## Expressed sequence AI316787 (Tmem199), Mus musculus

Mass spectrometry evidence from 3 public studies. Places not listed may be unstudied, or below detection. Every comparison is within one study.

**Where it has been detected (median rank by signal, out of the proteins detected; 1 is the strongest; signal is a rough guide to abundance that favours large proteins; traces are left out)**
- MH22a cells — #2300 of 6300 (1 study)
- brain — #5000 of 7600 (1 study)
- posterior presomitic mesoderm — #5400 of 7800 (1 study)

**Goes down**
- tirapazamine-resistant subline (kept in 5 µM tirapazamine) vs parental line [mouse MH22a hepatoma cells]: 1.6× (n=3)